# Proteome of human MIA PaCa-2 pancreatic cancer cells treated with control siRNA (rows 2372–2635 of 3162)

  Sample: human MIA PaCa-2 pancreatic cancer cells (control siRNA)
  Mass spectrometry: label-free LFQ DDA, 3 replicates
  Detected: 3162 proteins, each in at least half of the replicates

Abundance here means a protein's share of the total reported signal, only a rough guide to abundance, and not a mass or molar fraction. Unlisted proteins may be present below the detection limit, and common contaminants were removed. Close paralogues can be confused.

RAB5B (Ras-related protein Rab-5B): 20 ppm; PRCC (Proline-rich protein PRCC): 20 ppm; ADNP (Activity-dependent neuroprotector homeobox protein): 20 ppm; NT5C2 (Cytosolic purine 5'-nucleotidase): 20 ppm; FKBP5 (Peptidyl-prolyl cis-trans isomerase FKBP5): 20 ppm; SLC30A1 (Proton-coupled zinc antiporter SLC30A1): 20 ppm; RAB3GAP1 (Rab3 GTPase-activating protein catalytic subunit): 20 ppm; SUMF2 (Inactive C-alpha-formylglycine-generating enzyme 2): 20 ppm; MRE11 (Double-strand break repair protein MRE11): 20 ppm; ATP13A1 (Endoplasmic reticulum transmembrane helix translocase): 20 ppm; CLPTM1 (Putative lipid scramblase CLPTM1): 20 ppm; CAB39 (Calcium-binding protein 39): 20 ppm; SH3GLB1 (Endophilin-B1): 20 ppm; GALNT2 (Polypeptide N-acetylgalactosaminyltransferase 2): 20 ppm.
ATAD1 (Outer mitochondrial transmembrane helix translocase): 20 ppm; DCTN3 (Dynactin subunit 3): 20 ppm; ERC1 (ELKS/Rab6-interacting/CAST family member 1): 19 ppm; ARMC8 (Armadillo repeat-containing protein 8): 19 ppm; TRIR (Telomerase RNA component interacting RNase): 19 ppm; DAD1 (Dolichyl-diphosphooligosaccharide--protein glycosyltransferase subunit DAD1): 19 ppm, detected in 2 of 3; NFS1 (Cysteine desulfurase): 19 ppm; RIF1 (Telomere-associated protein RIF1): 19 ppm; NPC1 (NPC intracellular cholesterol transporter 1): 19 ppm; FAM107B (Protein FAM107B): 19 ppm; CTR9 (RNA polymerase-associated protein CTR9 homolog): 19 ppm; PPIL3 (Peptidyl-prolyl cis-trans isomerase-like 3): 19 ppm; AKAP8 (A-kinase anchor protein 8): 19 ppm; COQ5 (2-methoxy-6-polyprenyl-1,4-benzoquinol methylase, mitochondrial): 19 ppm.
RBM34 (RNA-binding protein 34): 19 ppm; SEC14L1 (SEC14-like protein 1): 19 ppm; MRPL28 (Large ribosomal subunit protein bL28m): 19 ppm; SEC23B (Protein transport protein Sec23B): 19 ppm; MRPL58 (Large ribosomal subunit protein mL62): 19 ppm; MRPL46 (Large ribosomal subunit protein mL46): 19 ppm; COQ8A (Atypical kinase COQ8A, mitochondrial): 19 ppm; CUL2 (Cullin-2): 19 ppm; S100A16 (Protein S100-A16): 19 ppm, detected in 2 of 3; PEX14 (Peroxisomal membrane protein PEX14): 19 ppm; BROX (BRO1 domain-containing protein BROX): 19 ppm; FMR1 (Fragile X messenger ribonucleoprotein 1): 19 ppm; PPP4R1 (Serine/threonine-protein phosphatase 4 regulatory subunit 1): 19 ppm; PAK4 (Serine/threonine-protein kinase PAK 4): 19 ppm.
MRPS34 (Small ribosomal subunit protein mS34): 19 ppm; ENY2 (Transcription and mRNA export factor ENY2): 19 ppm; EHD4 (EH domain-containing protein 4): 19 ppm; RIC8A (Chaperone Ric-8A): 19 ppm; BCAR3 (Breast cancer anti-estrogen resistance protein 3): 19 ppm; POLA1 (DNA polymerase alpha catalytic subunit): 19 ppm; FAHD1 (Oxaloacetate tautomerase FAHD1, mitochondrial): 19 ppm; PLCB3 (1-phosphatidylinositol 4,5-bisphosphate phosphodiesterase beta-3): 19 ppm; RCC1L (RCC1-like G exchanging factor-like protein): 19 ppm, detected in 2 of 3; TRAFD1 (TRAF-type zinc finger domain-containing protein 1): 19 ppm; GMDS (GDP-mannose 4,6 dehydratase): 19 ppm; AAAS (Aladin): 19 ppm; ORC3 (Origin recognition complex subunit 3): 19 ppm; SNX4 (Sorting nexin-4): 19 ppm.
EEFSEC (Selenocysteine-specific elongation factor): 19 ppm; GTPBP6 (Putative GTP-binding protein 6): 19 ppm; ATP2B4 (Plasma membrane calcium-transporting ATPase 4): 19 ppm; BCKDHA (2-oxoisovalerate dehydrogenase subunit alpha, mitochondrial): 19 ppm; MGAT2 (Alpha-1,6-mannosyl-glycoprotein 2-beta-N-acetylglucosaminyltransferase): 19 ppm; SNX27 (Sorting nexin-27): 19 ppm; CLIP1 (CAP-Gly domain-containing linker protein 1): 19 ppm; APOBEC3C (DNA dC->dU-editing enzyme APOBEC-3C): 18 ppm; BRD2 (Bromodomain-containing protein 2): 18 ppm; ABCB10 (ATP-binding cassette sub-family B member 10, mitochondrial): 18 ppm; FAHD2A/FAHD2B (Oxaloacetate tautomerase FAHD2A, mitochondrial): 18 ppm; OSBP (Oxysterol-binding protein 1): 18 ppm; NOL6 (Nucleolar protein 6): 18 ppm; ABHD11 (sn-1-specific diacylglycerol lipase ABHD11): 18 ppm.
LTN1 (E3 ubiquitin-protein ligase listerin): 18 ppm; VPS45 (Vacuolar protein sorting-associated protein 45): 18 ppm; RIOK1 (Serine/threonine-protein kinase RIO1): 18 ppm; SEMA3C (Semaphorin-3C): 18 ppm; GPHN (Gephyrin): 18 ppm; LARP4 (La-related protein 4): 18 ppm; TMEM165 (Putative divalent cation/proton antiporter TMEM165): 18 ppm; GTF2A2 (Transcription initiation factor IIA subunit 2): 18 ppm; UFC1 (Ubiquitin-fold modifier-conjugating enzyme 1): 18 ppm; MFF (Mitochondrial fission factor): 18 ppm, detected in 2 of 3; DNASE2 (Deoxyribonuclease-2-alpha): 18 ppm; SWAP70 (Switch-associated protein 70): 18 ppm; DCK (Deoxycytidine kinase): 18 ppm; MYO6 (Unconventional myosin-VI): 18 ppm.
ATP6AP2 (Renin receptor): 18 ppm, detected in 2 of 3; RPS6KA3 (Ribosomal protein S6 kinase alpha-3): 18 ppm; GPD1L (Glycerol-3-phosphate dehydrogenase 1-like protein): 18 ppm; ANKRD50 (Ankyrin repeat domain-containing protein 50): 18 ppm; LNPEP (Leucyl-cystinyl aminopeptidase): 18 ppm; KIFBP (KIF-binding protein): 18 ppm; PRRC1 (Protein PRRC1): 18 ppm, detected in 2 of 3; TMEM201 (Transmembrane protein 201): 18 ppm, detected in 2 of 3; NDUFV1 (NADH dehydrogenase [ubiquinone] flavoprotein 1, mitochondrial): 18 ppm; YIF1B (Protein YIF1B): 18 ppm; NSUN5/NSUN5P2 (28S rRNA (cytosine-C(5))-methyltransferase): 18 ppm; UTP3 (Something about silencing protein 10): 18 ppm; TTC9C (Tetratricopeptide repeat protein 9C): 18 ppm; STX4 (Syntaxin-4): 18 ppm.
MEA1 (Male-enhanced antigen 1): 18 ppm; THOC5 (THO complex subunit 5): 18 ppm; AHCTF1 (Protein ELYS): 18 ppm; PM20D2 (Xaa-Arg dipeptidase): 18 ppm; GEMIN6 (Gem-associated protein 6): 18 ppm; NEK9 (Serine/threonine-protein kinase Nek9): 18 ppm; HMBS (Porphobilinogen deaminase): 18 ppm; ARL2 (ADP-ribosylation factor-like protein 2): 18 ppm, detected in 2 of 3; WTAP (Pre-mRNA-splicing regulator WTAP): 18 ppm; DDX49 (Probable ATP-dependent RNA helicase DDX49): 18 ppm; THOC6 (THO complex subunit 6): 18 ppm; SLC30A7 (Zinc transporter 7): 17 ppm; EED (Polycomb protein EED): 17 ppm; FSD1 (Fibronectin type III and SPRY domain-containing protein 1): 17 ppm.
LMAN2L (VIP36-like protein): 17 ppm; IGF2R (Cation-independent mannose-6-phosphate receptor): 17 ppm; MRPL53 (Large ribosomal subunit protein mL53): 17 ppm; RABEP1 (Rab GTPase-binding effector protein 1): 17 ppm; SPAG5 (Sperm-associated antigen 5): 17 ppm; UBE2G2 (Ubiquitin-conjugating enzyme E2 G2): 17 ppm, detected in 2 of 3; RIMOC1 (RAB7A-interacting MON1-CCZ1 complex subunit 1): 17 ppm; ACOX1 (Peroxisomal acyl-coenzyme A oxidase 1): 17 ppm; CDC34 (Ubiquitin-conjugating enzyme E2 R1): 17 ppm; GINS3 (DNA replication complex GINS protein PSF3): 17 ppm; LACTB2 (Endoribonuclease LACTB2): 17 ppm; TCEAL4 (Transcription elongation factor A protein-like 4): 17 ppm; TMEM263 (Transmembrane protein 263): 17 ppm; ZNG1A/ZNG1B (Zinc-regulated GTPase metalloprotein activator 1A): 17 ppm.
TP53RK (EKC/KEOPS complex subunit TP53RK): 17 ppm; ILK (Scaffold protein ILK): 17 ppm; LYN (Tyrosine-protein kinase Lyn): 17 ppm; COQ9 (Ubiquinone biosynthesis protein COQ9, mitochondrial): 17 ppm; PDCD2L (Programmed cell death protein 2-like): 17 ppm; GCLC (Glutamate--cysteine ligase catalytic subunit): 17 ppm; STXBP1 (Syntaxin-binding protein 1): 17 ppm; NUP214 (Nuclear pore complex protein Nup214): 17 ppm; ZNHIT6 (Box C/D snoRNA protein 1): 17 ppm; DNAAF10 (Dynein axonemal assembly factor 10): 17 ppm; ABT1 (Activator of basal transcription 1): 17 ppm; DDX31 (ATP-dependent DNA helicase DDX31): 17 ppm; WASF2 (Actin-binding protein WASF2): 17 ppm; POLR1A (DNA-directed RNA polymerase I subunit RPA1): 17 ppm.
DOCK7 (Dedicator of cytokinesis protein 7): 17 ppm; RABGGTA (Geranylgeranyl transferase type-2 subunit alpha): 17 ppm; CLASP2 (CLIP-associating protein 2): 17 ppm, detected in 2 of 3; ECE1 (Endothelin-converting enzyme 1): 17 ppm; ABI2 (Abl interactor 2): 17 ppm; MRPL48 (Large ribosomal subunit protein mL48): 17 ppm; ELP2 (Elongator complex protein 2): 17 ppm; PTPN2 (Tyrosine-protein phosphatase non-receptor type 2): 17 ppm; POLR2I (DNA-directed RNA polymerase II subunit RPB9): 17 ppm; EMC3 (ER membrane protein complex subunit 3): 17 ppm; QSOX2 (Sulfhydryl oxidase 2): 17 ppm; MARCHF5 (E3 ubiquitin-protein ligase MARCHF5): 17 ppm; RRAGA/RRAGB (Ras-related GTP-binding protein A): 17 ppm; P3H4 (Endoplasmic reticulum protein SC65): 17 ppm.
FTO (Alpha-ketoglutarate-dependent dioxygenase FTO): 17 ppm; TFPI (Tissue factor pathway inhibitor): 17 ppm; HTATIP2 (Protein HTATIP2): 17 ppm; MIS18A (Protein Mis18-alpha): 17 ppm; RBM19 (Probable RNA-binding protein 19): 17 ppm; FKBP15 (FK506-binding protein 15): 17 ppm; DDX54 (ATP-dependent RNA helicase DDX54): 17 ppm; WDFY1 (WD repeat and FYVE domain-containing protein 1): 17 ppm; TRIM33 (E3 ubiquitin-protein ligase TRIM33): 17 ppm; TOE1 (Target of EGR1 protein 1): 17 ppm; OGT (UDP-N-acetylglucosamine--peptide N-acetylglucosaminyltransferase 110 kDa subunit): 17 ppm; AFG2A (ATPase family gene 2 protein homolog A): 17 ppm; GFUS (GDP-L-fucose synthase): 17 ppm, detected in 2 of 3; ROCK2 (Rho-associated protein kinase 2): 17 ppm.
ALDH16A1 (Aldehyde dehydrogenase family 16 member A1): 17 ppm; ELP3 (Elongator complex protein 3): 16 ppm; DHPS (Deoxyhypusine synthase): 16 ppm; CHLSN (Protein cholesin): 16 ppm; ZPR1 (Zinc finger protein ZPR1): 16 ppm; CWF19L1 (CWF19-like protein 1): 16 ppm; ATG5 (Autophagy protein 5): 16 ppm; WDHD1 (WD repeat and HMG-box DNA-binding protein 1): 16 ppm; PIPSL (Putative PIP5K1A and PSMD4-like protein): 16 ppm; NFYC (Nuclear transcription factor Y subunit gamma): 16 ppm; TM9SF4 (Transmembrane 9 superfamily member 4): 16 ppm; ERCC6L (DNA excision repair protein ERCC-6-like): 16 ppm; SLX9 (Ribosome biogenesis protein SLX9 homolog): 16 ppm; CLNS1A (Methylosome subunit pICln): 16 ppm.
IVD (Isovaleryl-CoA dehydrogenase, mitochondrial): 16 ppm; PRCP (Lysosomal Pro-X carboxypeptidase): 16 ppm, detected in 2 of 3; CNOT1 (CCR4-NOT transcription complex subunit 1): 16 ppm; SEMA3A (Semaphorin-3A): 16 ppm; GNB1L (Guanine nucleotide-binding protein subunit beta-like protein 1): 16 ppm; ZC3H14 (Zinc finger CCCH domain-containing protein 14): 16 ppm; SENP3 (Sentrin-specific protease 3): 16 ppm; NHLRC2 (NHL repeat-containing protein 2): 16 ppm, detected in 2 of 3; ITCH (E3 ubiquitin-protein ligase Itchy homolog): 16 ppm; IDI1 (Isopentenyl-diphosphate Delta-isomerase 1): 16 ppm; POLD1 (DNA polymerase delta catalytic subunit): 16 ppm; MRPL27 (Large ribosomal subunit protein bL27m): 16 ppm; LCLAT1 (Lysocardiolipin acyltransferase 1): 16 ppm; SMPD4 (Sphingomyelin phosphodiesterase 4): 16 ppm.
ROCK1 (Rho-associated protein kinase 1): 16 ppm; SMAP2 (Stromal membrane-associated protein 2): 16 ppm, detected in 2 of 3; JUN (Transcription factor Jun): 16 ppm; MTA1 (Metastasis-associated protein MTA1): 16 ppm; RTF1 (RNA polymerase-associated protein RTF1 homolog): 16 ppm; ATP2C1 (Calcium-transporting ATPase type 2C member 1): 16 ppm; DNAJC9 (DnaJ homolog subfamily C member 9): 16 ppm, detected in 2 of 3; SORBS3 (Vinexin): 16 ppm; CNOT9 (CCR4-NOT transcription complex subunit 9): 16 ppm, detected in 2 of 3; CDK5RAP3 (CDK5 regulatory subunit-associated protein 3): 16 ppm; MRPS24 (Small ribosomal subunit protein uS3m): 16 ppm; ORC5 (Origin recognition complex subunit 5): 16 ppm; EEA1 (Early endosome antigen 1): 16 ppm; MECP2 (Methyl-CpG-binding protein 2): 16 ppm.
ZC3H18 (Zinc finger CCCH domain-containing protein 18): 16 ppm; RAB23 (Ras-related protein Rab-23): 16 ppm; SRPK2 (SRSF protein kinase 2): 16 ppm; DCAF7 (DDB1- and CUL4-associated factor 7): 16 ppm, detected in 2 of 3; MKLN1 (Muskelin): 16 ppm; TRAPPC5 (Trafficking protein particle complex subunit 5): 16 ppm; MRPL21 (Large ribosomal subunit protein bL21m): 16 ppm; AKT1 (RAC-alpha serine/threonine-protein kinase): 16 ppm; TRUB1 (Pseudouridylate synthase TRUB1): 16 ppm; MPST (3-mercaptopyruvate sulfurtransferase): 16 ppm; C11orf68 (UPF0696 protein C11orf68): 16 ppm; COPS7A (COP9 signalosome complex subunit 7a): 16 ppm; LZIC (Protein LZIC): 16 ppm, detected in 2 of 3; RPS6KA1 (Ribosomal protein S6 kinase alpha-1): 16 ppm.
KIF3A (Kinesin-like protein KIF3A): 16 ppm; HPDL (4-hydroxyphenylpyruvate dioxygenase-like protein): 16 ppm; ETNK1 (Ethanolamine kinase 1): 16 ppm; SELENOT (Thioredoxin reductase-like selenoprotein T): 16 ppm; RNF2 (E3 ubiquitin-protein ligase RING2): 16 ppm; KTI12 (Protein KTI12 homolog): 16 ppm; GATAD2B (Transcriptional repressor p66-beta): 16 ppm; TMX2 (Thioredoxin-related transmembrane protein 2): 16 ppm, detected in 2 of 3; MCAT (Malonyl-CoA-acyl carrier protein transacylase, mitochondrial): 15 ppm; USP24 (Ubiquitin carboxyl-terminal hydrolase 24): 15 ppm; MFAP1 (Microfibrillar-associated protein 1): 15 ppm; WDR48 (WD repeat-containing protein 48): 15 ppm; ADPRS (ADP-ribosylhydrolase ARH3): 15 ppm; ARFGEF2 (Brefeldin A-inhibited guanine nucleotide-exchange protein 2): 15 ppm.
DHRS7 (Dehydrogenase/reductase SDR family member 7): 15 ppm; CTDP1 (RNA polymerase II subunit A C-terminal domain phosphatase): 15 ppm; CHRAC1 (Chromatin accessibility complex protein 1): 15 ppm; PAF1 (RNA polymerase II-associated factor 1 homolog): 15 ppm; ERRFI1 (ERBB receptor feedback inhibitor 1): 15 ppm; TARS2 (Threonine--tRNA ligase, mitochondrial): 15 ppm; ATG9A (Autophagy-related protein 9A): 15 ppm; RABIF (Guanine nucleotide exchange factor MSS4): 15 ppm, detected in 2 of 3; PCYT2 (Ethanolamine-phosphate cytidylyltransferase): 15 ppm; ZNF598 (E3 ubiquitin-protein ligase ZNF598): 15 ppm; ORC2 (Origin recognition complex subunit 2): 15 ppm; RRAGC/RRAGD (Ras-related GTP-binding protein C): 15 ppm; BUD23 (18S rRNA (guanine-N(7))-methyltransferase): 15 ppm; FAM3C (Protein FAM3C): 15 ppm, detected in 2 of 3.
RRN3 (RNA polymerase I-specific transcription initiation factor RRN3): 15 ppm; TIMM8B (Mitochondrial import inner membrane translocase subunit Tim8 B): 15 ppm; NUP88 (Nuclear pore complex protein Nup88): 15 ppm; RIOX1 (Ribosomal oxygenase 1): 15 ppm; PDS5B (Sister chromatid cohesion protein PDS5 homolog B): 15 ppm; XPNPEP3 (Xaa-Pro aminopeptidase 3): 15 ppm; MRPL18 (Large ribosomal subunit protein uL18m): 15 ppm; UBE2O ((E3-independent) E2 ubiquitin-conjugating enzyme): 15 ppm; GOLM1 (Golgi membrane protein 1): 15 ppm; RBBP5 (Retinoblastoma-binding protein 5): 15 ppm; SMAD4 (Mothers against decapentaplegic homolog 4): 15 ppm; GTF3C1 (General transcription factor 3C polypeptide 1): 15 ppm.